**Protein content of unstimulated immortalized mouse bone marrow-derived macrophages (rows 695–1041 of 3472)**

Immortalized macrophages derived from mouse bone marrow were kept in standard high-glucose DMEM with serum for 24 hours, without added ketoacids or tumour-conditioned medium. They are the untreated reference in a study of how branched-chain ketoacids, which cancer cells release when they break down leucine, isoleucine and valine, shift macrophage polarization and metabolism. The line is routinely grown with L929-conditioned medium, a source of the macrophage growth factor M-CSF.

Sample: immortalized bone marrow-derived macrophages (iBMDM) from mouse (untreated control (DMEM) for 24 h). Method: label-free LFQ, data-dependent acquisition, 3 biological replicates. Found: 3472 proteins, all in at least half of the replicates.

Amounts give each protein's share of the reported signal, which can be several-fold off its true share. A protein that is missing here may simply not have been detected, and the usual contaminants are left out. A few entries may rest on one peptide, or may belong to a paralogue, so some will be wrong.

Rbbp4 (Histone-binding protein RBBP4): 0.018%; Ctsc (Dipeptidyl peptidase 1): 0.018%; Chmp5 (Charged multivesicular body protein 5): 0.018%; Actr1a (Alpha-centractin): 0.018%; Atp6v1h (V-type proton ATPase subunit H): 0.018%; Pcnp (PEST proteolytic signal-containing nuclear protein): 0.018%; Usp5 (Ubiquitin carboxyl-terminal hydrolase 5): 0.018%; Cyba (Cytochrome b-245 light chain): 0.018%; Cox7c (Cytochrome c oxidase subunit 7C, mitochondrial): 0.018%; Calu (Calumenin): 0.018%; Ppp1r18 (Phostensin): 0.018%; Pxn (Paxillin): 0.018%; Snrnp70 (U1 small nuclear ribonucleoprotein 70 kDa): 0.018%.
Stmn2 (Stathmin-2): 0.018%; Brix1 (Ribosome biogenesis protein BRX1 homolog): 0.018%; Strap (Serine-threonine kinase receptor-associated protein): 0.017%; Acsl4 (Long-chain-fatty-acid--CoA ligase 4): 0.017%; Septin2 (Septin-2): 0.017%; Spr (Sepiapterin reductase): 0.017%; Snrpd1 (Small nuclear ribonucleoprotein Sm D1): 0.017%; Itgb1 (Integrin beta-1): 0.017%; Nasp (Nuclear autoantigenic sperm protein): 0.017%; Vars1 (Valine--tRNA ligase): 0.017%; Fhl3 (Four and a half LIM domains protein 3): 0.017%; Snx6 (Sorting nexin-6): 0.017%; Hyou1 (Hypoxia up-regulated protein 1): 0.017%.
Arhgap4 (Rho GTPase-activating protein 4): 0.017%; Shtn1 (Shootin-1): 0.017%; Hdlbp (Vigilin): 0.017%; Vapb (Vesicle-associated membrane protein-associated protein B): 0.017%; Romo1 (Reactive oxygen species modulator 1): 0.017%; Pycr3 (Pyrroline-5-carboxylate reductase 3): 0.017%; Pilra (Paired immunoglobulin-like type 2 receptor alpha): 0.017%; Prpf19 (Pre-mRNA-processing factor 19): 0.017%; Prkcd (Protein kinase C delta type): 0.017%; Pfdn2 (Prefoldin subunit 2): 0.017%; Rnf13 (E3 ubiquitin-protein ligase RNF13): 0.017%; Ehd4 (EH domain-containing protein 4): 0.017%; Dek (Protein DEK): 0.017%.
Arpp19 (cAMP-regulated phosphoprotein 19): 0.017%; Edf1 (Endothelial differentiation-related factor 1): 0.017%; Nifk (MKI67 FHA domain-interacting nucleolar phosphoprotein): 0.017%; Eloc (Elongin-C): 0.017%; Sh3glb1 (Endophilin-B1): 0.017%; Anxa6 (Annexin A6): 0.017%; Stom (Stomatin): 0.016%; Pfkl (ATP-dependent 6-phosphofructokinase, liver type): 0.016%; Psmc2 (26S proteasome regulatory subunit 7): 0.016%; Ncf1 (Neutrophil cytosol factor 1): 0.016%; Akr1c13 (Aldo-keto reductase family 1 member C13): 0.016%; Ppp1r7 (Protein phosphatase 1 regulatory subunit 7): 0.016%; Pdhb (Pyruvate dehydrogenase E1 component subunit beta, mitochondrial): 0.016%.
Rbbp7 (Histone-binding protein RBBP7): 0.016%; Hp1bp3 (Heterochromatin protein 1-binding protein 3): 0.016%; Scpep1 (Retinoid-inducible serine carboxypeptidase): 0.016%; Man2b1 (Lysosomal alpha-mannosidase): 0.016%; Pfdn1 (Prefoldin subunit 1): 0.016%; Ddx39b (Spliceosome RNA helicase Ddx39b): 0.016%; Nsfl1c (NSFL1 cofactor p47): 0.016%; Glod4 (Glyoxalase domain-containing protein 4): 0.016%; Gm2a (Ganglioside GM2 activator): 0.016%; Mospd2 (Motile sperm domain-containing protein 2): 0.016%; Eif4g2 (Eukaryotic translation initiation factor 4 gamma 2): 0.016%; Stx7 (Syntaxin-7): 0.016%; Mrpl12 (Large ribosomal subunit protein bL12m): 0.016%.
Pmm2 (Phosphomannomutase 2): 0.016%; Txndc12 (Thioredoxin domain-containing protein 12): 0.016%; Napa (Alpha-soluble NSF attachment protein): 0.016%; Atp5pb (ATP synthase peripheral stalk subunit b, mitochondrial): 0.016%; Numa1 (Nuclear mitotic apparatus protein 1): 0.016%; Lpxn (Leupaxin): 0.016%; Gspt1 (Eukaryotic peptide chain release factor GTP-binding subunit ERF3A): 0.016%; Wipf1 (WAS/WASL-interacting protein family member 1): 0.016%; Lamp2 (Lysosome-associated membrane glycoprotein 2): 0.016%; Slc3a2 (Amino acid transporter heavy chain SLC3A2): 0.016%; Cltc (Clathrin heavy chain 1): 0.016%; Kars1 (Lysine--tRNA ligase): 0.016%; Tes (Testin): 0.015%.
Nmt1 (Glycylpeptide N-tetradecanoyltransferase 1): 0.015%; Ddx1 (ATP-dependent RNA helicase DDX1): 0.015%; Mat2b (Methionine adenosyltransferase 2 subunit beta): 0.015%; Pip4k2a (Phosphatidylinositol 5-phosphate 4-kinase type-2 alpha): 0.015%; Phf5a (PHD finger-like domain-containing protein 5A): 0.015%; Taf15 (TAF15 RNA polymerase II, TATA box binding protein (TBP)-associated factor): 0.015%; Kctd12 (BTB/POZ domain-containing protein KCTD12): 0.015%; Atp5f1c (ATP synthase F(1) complex subunit gamma, mitochondrial): 0.015%; M6pr (Cation-dependent mannose-6-phosphate receptor): 0.015%; Ppt1 (Palmitoyl-protein thioesterase 1): 0.015%; Bud31 (Protein BUD31 homolog): 0.015%; Timm9 (Mitochondrial import inner membrane translocase subunit Tim9): 0.015%; Slc25a4 (ADP/ATP translocase 1): 0.015%.
Ssbp1 (Single-stranded DNA-binding protein, mitochondrial): 0.015%; Ahsa1 (Activator of 90 kDa heat shock protein ATPase homolog 1): 0.015%; Rexo2 (Oligoribonuclease, mitochondrial): 0.015%; Idh3g (Isocitrate dehydrogenase [NAD] subunit gamma 1, mitochondrial): 0.015%; Ndufa8 (NADH dehydrogenase [ubiquinone] 1 alpha subcomplex subunit 8): 0.015%; Nadk (NAD kinase): 0.015%; Ndufb4 (NADH dehydrogenase [ubiquinone] 1 beta subcomplex subunit 4): 0.015%; Lima1 (LIM domain and actin-binding protein 1): 0.015%; Snrpa1 (U2 small nuclear ribonucleoprotein A'): 0.015%; Uqcrc2 (Cytochrome b-c1 complex subunit 2, mitochondrial): 0.015%; Psmd2 (26S proteasome non-ATPase regulatory subunit 2): 0.015%; Ndufs6 (NADH dehydrogenase [ubiquinone] iron-sulfur protein 6, mitochondrial): 0.015%; Tbcb (Tubulin-folding cofactor B): 0.015%.
Adk (Adenosine kinase): 0.015%; Atp1a1 (Sodium/potassium-transporting ATPase subunit alpha-1): 0.015%; Rac1 (Ras-related C3 botulinum toxin substrate 1): 0.015%; Srrm2 (Serine/arginine repetitive matrix protein 2): 0.015%; Sf3b5 (Splicing factor 3B subunit 5): 0.015%; Mybbp1a (Myb-binding protein 1A): 0.015%; Ifi207 (Interferon-activated gene 207): 0.015%; Aip (AH receptor-interacting protein): 0.015%; Ubl5 (Ubiquitin-like protein 5): 0.015%; Ptpn18 (Tyrosine-protein phosphatase non-receptor type 18): 0.015%; Psme3 (Proteasome activator complex subunit 3): 0.015%; Api5 (Apoptosis inhibitor 5): 0.015%; Erp44 (Endoplasmic reticulum resident protein 44): 0.015%.
Ap2m1 (AP-2 complex subunit mu): 0.015%; Plekho2 (Pleckstrin homology domain-containing family O member 2): 0.015%; Pin1 (Peptidyl-prolyl cis-trans isomerase NIMA-interacting 1): 0.015%; Uqcrc1 (Cytochrome b-c1 complex subunit 1, mitochondrial): 0.015%; Tubb6 (Tubulin beta-6 chain): 0.015%; Gng12 (Guanine nucleotide-binding protein G(I)/G(S)/G(O) subunit gamma-12): 0.015%; Hnrnph2 (Heterogeneous nuclear ribonucleoprotein H2): 0.015%; Vdac3 (Non-selective voltage-gated ion channel VDAC3): 0.015%; Matr3 (Matrin-3): 0.015%; Hook3 (Protein Hook homolog 3): 0.014%; Wars1 (Tryptophan--tRNA ligase, cytoplasmic): 0.014%; Ppm1h (Protein phosphatase 1H): 0.014%; Ubxn1 (UBX domain-containing protein 1): 0.014%.
Cstf2 (Cleavage stimulation factor subunit 2): 0.014%; Gsr (Glutathione reductase, mitochondrial): 0.014%; Snx12 (Sorting nexin-12): 0.014%; Metap2 (Methionine aminopeptidase 2): 0.014%; Fam162a (Protein FAM162A): 0.014%; Nudcd2 (NudC domain-containing protein 2): 0.014%; Mat2a (S-adenosylmethionine synthase isoform type-2): 0.014%; G3bp2 (Ras GTPase-activating protein-binding protein 2): 0.014%; Sf3a1 (Splicing factor 3A subunit 1): 0.014%; Eif5 (Eukaryotic translation initiation factor 5): 0.014%; Snrpe (Small nuclear ribonucleoprotein E): 0.014%; Eif2s3x (Eukaryotic translation initiation factor 2 subunit 3, X-linked): 0.014%; Tomm6 (Mitochondrial import receptor subunit TOM6 homolog): 0.014%.
Safb (Scaffold attachment factor B1): 0.014%; Ssr2 (Translocon-associated protein subunit beta): 0.014%; H3-3a (Histone H3.3): 0.014%; Glg1 (Golgi apparatus protein 1): 0.014%; Arln (Sarcoplasmic/endoplasmic reticulum calcium ATPase regulator ARLN): 0.014%; Manf (Mesencephalic astrocyte-derived neurotrophic factor): 0.014%; Cox7a2 (Cytochrome c oxidase subunit 7A2, mitochondrial): 0.014%; Mapk14 (Mitogen-activated protein kinase 14): 0.014%; Nucb1 (Nucleobindin-1): 0.014%; Canx (Calnexin): 0.014%; Dhx9 (ATP-dependent RNA helicase A): 0.014%; Sumo1 (Small ubiquitin-related modifier 1): 0.014%; Acbd5 (Acyl-CoA-binding domain-containing protein 5): 0.014%.
Atxn2l (Ataxin-2-like protein): 0.014%; Eif2s2 (Eukaryotic translation initiation factor 2 subunit 2): 0.014%; Sars1 (Serine--tRNA ligase, cytoplasmic): 0.014%; Tbc1d2b (TBC1 domain family member 2B): 0.014%; Ptms (Parathymosin): 0.014%; Kansl3 (KAT8 regulatory NSL complex subunit 3): 0.014%; Sf3b2 (Splicing factor 3B subunit 2): 0.014%; Lipa (Lysosomal acid lipase/cholesteryl ester hydrolase): 0.014%; Nmral1 (NmrA-like family domain-containing protein 1): 0.014%; Btf3l4 (Transcription factor BTF3 homolog 4): 0.014%; S100a6 (Protein S100-A6): 0.014%; Pdap1 (28 kDa heat- and acid-stable phosphoprotein): 0.014%; Sord (Sorbitol dehydrogenase): 0.013%.
Napg (Gamma-soluble NSF attachment protein): 0.013%; Ilf3 (Interleukin enhancer-binding factor 3): 0.013%; Septin9 (Septin-9): 0.013%; Top1 (DNA topoisomerase 1): 0.013%; Nop10 (H/ACA ribonucleoprotein complex subunit 3): 0.013%; Mpp1 (55 kDa erythrocyte membrane protein): 0.013%; Psat1 (Phosphoserine aminotransferase): 0.013%; Pabpn1 (Polyadenylate-binding protein 2): 0.013%; Plxnb2 (Plexin-B2): 0.013%; Psmd9 (26S proteasome non-ATPase regulatory subunit 9): 0.013%; Naxe (NAD(P)H-hydrate epimerase): 0.013%; Ahnak2 (AHNAK nucleoprotein 2): 0.013%; Snw1 (SNW domain-containing protein 1): 0.013%.
Gfus (GDP-L-fucose synthase): 0.013%; Necap2 (Adaptin ear-binding coat-associated protein 2): 0.013%; Smc1a (Structural maintenance of chromosomes protein 1A): 0.013%; Dync1i2 (Cytoplasmic dynein 1 intermediate chain 2): 0.013%; Ctnnd1 (Catenin delta-1): 0.013%; Prrc2c (Protein PRRC2C): 0.013%; Arrb1 (Beta-arrestin-1): 0.013%; Arhgap30 (Rho GTPase-activating protein 30): 0.013%; Cdc42bpb (Serine/threonine-protein kinase MRCK beta): 0.013%; Eif4e (Eukaryotic translation initiation factor 4E): 0.013%; Srprb (Signal recognition particle receptor subunit beta): 0.013%; Nop58 (Nucleolar protein 58): 0.013%; Cbr1 (Carbonyl reductase [NADPH] 1): 0.013%.
Smu1 (WD40 repeat-containing protein SMU1): 0.013%; Calm1 (Calmodulin-1): 0.013%; Hprt1 (Hypoxanthine-guanine phosphoribosyltransferase): 0.013%; Timm10 (Mitochondrial import inner membrane translocase subunit Tim10): 0.013%; Cand1 (Cullin-associated NEDD8-dissociated protein 1): 0.013%; Asph (Aspartyl/asparaginyl beta-hydroxylase): 0.013%; Luc7l2 (Putative RNA-binding protein Luc7-like 2): 0.013%; Necap1 (Adaptin ear-binding coat-associated protein 1): 0.013%; Cwc15 (Spliceosome-associated protein CWC15 homolog): 0.013%; Septin11 (Septin-11): 0.013%; Fhad1 (Forkhead-associated domain-containing protein 1): 0.013%; Gmfb (Glia maturation factor beta): 0.013%; Nras (GTPase NRas): 0.013%.
Uchl1 (Ubiquitin carboxyl-terminal hydrolase isozyme L1): 0.013%; Mcm4 (DNA replication licensing factor MCM4): 0.013%; Psmc6 (26S proteasome regulatory subunit 10B): 0.013%; Pycard (Apoptosis-associated speck-like protein containing a CARD): 0.013%; Gstm1 (Glutathione S-transferase Mu 1): 0.013%; Pfkp (ATP-dependent 6-phosphofructokinase, platelet type): 0.013%; Gtf2f1 (General transcription factor IIF subunit 1): 0.013%; Ube2i (SUMO-conjugating enzyme UBC9): 0.013%; Rasal3 (RAS protein activator like-3): 0.013%; Copa (Coatomer subunit alpha): 0.013%; Qars1 (Glutamine--tRNA ligase): 0.013%; Tpp1 (Tripeptidyl-peptidase 1): 0.013%; Ptrh2 (Peptidyl-tRNA hydrolase 2, mitochondrial): 0.013%.
Hnrnpa0 (Heterogeneous nuclear ribonucleoprotein A0): 0.012%; Fkbp2 (Peptidyl-prolyl cis-trans isomerase FKBP2): 0.012%; Vbp1 (Prefoldin subunit 3): 0.012%; Prpf31 (U4/U6 small nuclear ribonucleoprotein Prp31): 0.012%; Bcap31 (B-cell receptor-associated protein 31): 0.012%; Pafah1b2 (Platelet-activating factor acetylhydrolase IB subunit alpha2): 0.012%; Arpc5l (Actin-related protein 2/3 complex subunit 5-like protein): 0.012%; Polr2k (DNA-directed RNA polymerases I, II, and III subunit RPABC4): 0.012%; Ppa1 (Inorganic pyrophosphatase): 0.012%; Jpt2 (Jupiter microtubule associated homolog 2): 0.012%; Shmt1 (Serine hydroxymethyltransferase, cytosolic): 0.012%; Bysl (Bystin): 0.012%; Pqbp1 (Polyglutamine-binding protein 1): 0.012%.
Abcf1 (ATP-binding cassette sub-family F member 1): 0.012%; Csde1 (Cold shock domain-containing protein E1): 0.012%; H3c1 (Histone H3.1): 0.012%; Isg15 (Ubiquitin-like protein ISG15): 0.012%; Dync1h1 (Cytoplasmic dynein 1 heavy chain 1): 0.012%; Nqo2 (Ribosyldihydronicotinamide dehydrogenase [quinone]): 0.012%; Tecr (Very-long-chain enoyl-CoA reductase): 0.012%; Aga (N(4)-(beta-N-acetylglucosaminyl)-L-asparaginase): 0.012%; Sh3pxd2b (SH3 and PX domain-containing protein 2B): 0.012%; Macf1 (Microtubule-actin cross-linking factor 1, isoforms 1/2/3/4): 0.012%; Vwa5a (von Willebrand factor A domain-containing protein 5A): 0.012%; Hsph1 (Heat shock protein 105 kDa): 0.012%; Dhx15 (ATP-dependent RNA helicase DHX15): 0.012%.
Etf1 (Eukaryotic peptide chain release factor subunit 1): 0.012%; Nsun2 (RNA cytosine C(5)-methyltransferase NSUN2): 0.012%; Ddx19a (ATP-dependent RNA helicase DDX19A): 0.012%; Tcof1 (Treacle protein): 0.012%; Lrrc47 (Leucine-rich repeat-containing protein 47): 0.012%; Pea15 (Astrocytic phosphoprotein PEA-15): 0.012%; Tlr13 (Toll-like receptor 13): 0.012%; Lamtor1 (Ragulator complex protein LAMTOR1): 0.012%; Arhgef2 (Rho guanine nucleotide exchange factor 2): 0.012%; Ndufb9 (NADH dehydrogenase [ubiquinone] 1 beta subcomplex subunit 9): 0.012%; Por (NADPH--cytochrome P450 reductase): 0.012%; Cfdp1 (Craniofacial development protein 1): 0.012%; Ogdh (2-oxoglutarate dehydrogenase complex component E1): 0.012%.
Eif3j1 (Eukaryotic translation initiation factor 3 subunit J-A): 0.012%; Adss2 (Adenylosuccinate synthetase isozyme 2): 0.012%; Lamtor3 (Ragulator complex protein LAMTOR3): 0.012%; Oas1a (2'-5'-oligoadenylate synthase 1A): 0.012%; Psmd7 (26S proteasome non-ATPase regulatory subunit 7): 0.012%; Sp100 (Nuclear autoantigen Sp-100): 0.012%; Akr1e2 (1,5-anhydro-D-fructose reductase): 0.012%; Ganab (Neutral alpha-glucosidase AB): 0.012%; Fgd3 (FYVE, RhoGEF and PH domain-containing protein 3): 0.012%; Stx12 (Syntaxin-12): 0.012%; Pik3ap1 (Phosphoinositide 3-kinase adapter protein 1): 0.012%; Vma22 (Vacuolar ATPase assembly protein VMA22): 0.012%; Abracl (Costars family protein ABRACL): 0.012%.
Marco (Macrophage receptor MARCO): 0.012%; Dok3 (Docking protein 3): 0.011%; Epb41l2 (Band 4.1-like protein 2): 0.011%; Triap1 (TP53-regulated inhibitor of apoptosis 1): 0.011%; Trim25 (E3 ubiquitin/ISG15 ligase TRIM25): 0.011%; Arhgap17 (Rho GTPase-activating protein 17): 0.011%; Abce1 (ATP-binding cassette sub-family E member 1): 0.011%; Dctn1 (Dynactin subunit 1): 0.011%; Metap1 (Methionine aminopeptidase 1): 0.011%; Pym1 (Partner of Y14 and mago): 0.011%; FAM120A (Constitutive coactivator of PPAR-gamma-like protein 1): 0.011%; Kpna3 (Importin subunit alpha-4): 0.011%; Ndufs5 (NADH dehydrogenase [ubiquinone] iron-sulfur protein 5): 0.011%.
Larp1 (La-related protein 1): 0.011%; Srrt (Serrate RNA effector molecule homolog): 0.011%; Tra2b (Transformer-2 protein homolog beta): 0.011%; Acot7 (Cytosolic acyl coenzyme A thioester hydrolase): 0.011%; Rbx1 (E3 ubiquitin-protein ligase RBX1): 0.011%; Hmgb3 (High mobility group protein B3): 0.011%; Suclg2 (Succinate--CoA ligase [GDP-forming] subunit beta, mitochondrial): 0.011%; Mta2 (Metastasis-associated protein MTA2): 0.011%; Ly86 (Lymphocyte antigen 86): 0.011%; Trmt112 (Multifunctional methyltransferase subunit TRM112-like protein): 0.011%; Hibadh (3-hydroxyisobutyrate dehydrogenase, mitochondrial): 0.011%; Got1 (Aspartate aminotransferase, cytoplasmic): 0.011%; Tex264 (Testis-expressed protein 264 homolog): 0.011%.
Lsm3 (U6 snRNA-associated Sm-like protein LSm3): 0.011%; Pstpip1 (Proline-serine-threonine phosphatase-interacting protein 1): 0.011%; Pitrm1 (Presequence protease, mitochondrial): 0.011%; Hadh (Hydroxyacyl-coenzyme A dehydrogenase, mitochondrial): 0.011%; Cd2ap (CD2-associated protein): 0.011%; Rab1a (Ras-related protein Rab-1A): 0.011%; Ifitm3 (Interferon-induced transmembrane protein 3): 0.011%; P4ha1 (Prolyl 4-hydroxylase subunit alpha-1): 0.011%; Arcn1 (Coatomer subunit delta): 0.011%; Lims1 (LIM and senescent cell antigen-like-containing domain protein 1): 0.011%; Yars1 (Tyrosine--tRNA ligase, cytoplasmic): 0.011%; Acin1 (Apoptotic chromatin condensation inducer in the nucleus): 0.011%; Eef1e1 (Eukaryotic translation elongation factor 1 epsilon-1): 0.011%.
Znf638 (Zinc finger protein 638): 0.011%; Oas3 (2'-5'-oligoadenylate synthase 3): 0.011%; Cisd1 (CDGSH iron-sulfur domain-containing protein 1): 0.011%; Arhgap45 (Rho GTPase-activating protein 45): 0.011%; Rpe (Ribulose-phosphate 3-epimerase): 0.011%; Eci1 (Enoyl-CoA delta isomerase 1, mitochondrial): 0.011%; Ppih (Peptidyl-prolyl cis-trans isomerase H): 0.011%; Ncf4 (Neutrophil cytosol factor 4): 0.011%; Acp2 (Lysosomal acid phosphatase): 0.011%; Ttn (Titin): 0.011%; Plbd2 (Putative phospholipase B-like 2): 0.011%; Psmd11 (26S proteasome non-ATPase regulatory subunit 11): 0.011%; Ndufb1 (NADH dehydrogenase [ubiquinone] 1 beta subcomplex subunit 1): 0.011%.
Apbb1ip (Amyloid beta A4 precursor protein-binding family B member 1-interacting protein): 0.011%; Rbm39 (RNA-binding protein 39): 0.011%; Pgam5 (Serine/threonine-protein phosphatase PGAM5, mitochondrial): 0.011%; Wdr5 (WD repeat-containing protein 5): 0.011%; Myo1f (Unconventional myosin-If): 0.011%; Arpc2 (Actin-related protein 2/3 complex subunit 2): 0.011%; Nedd8 (Ubiquitin-like protein NEDD8): 0.011%; Crocc (Rootletin): 0.011%; Atg3 (Ubiquitin-like-conjugating enzyme ATG3): 0.011%; Farsa (Phenylalanine--tRNA ligase alpha subunit): 0.011%; Rps6ka3 (Ribosomal protein S6 kinase alpha-3): 0.011%; Ybx3 (Y-box-binding protein 3): 0.011%; Psmd10 (26S proteasome non-ATPase regulatory subunit 10): 0.011%.
Sbds (Ribosome maturation protein SBDS): 0.011%; Blmh (Bleomycin hydrolase): 0.011%; Supt4h1b (Transcription elongation factor SPT4-B): 0.011%; Bin2 (Bridging integrator 2): 0.011%; Nudt21 (Cleavage and polyadenylation specificity factor subunit 5): 0.011%; Elmo1 (Engulfment and cell motility protein 1): 0.011%; Mesd (LRP chaperone MESD): 0.011%; Prdx3 (Thioredoxin-dependent peroxide reductase, mitochondrial): 0.011%; Myl1 (Myosin light chain 1/3, skeletal muscle isoform): 0.01%.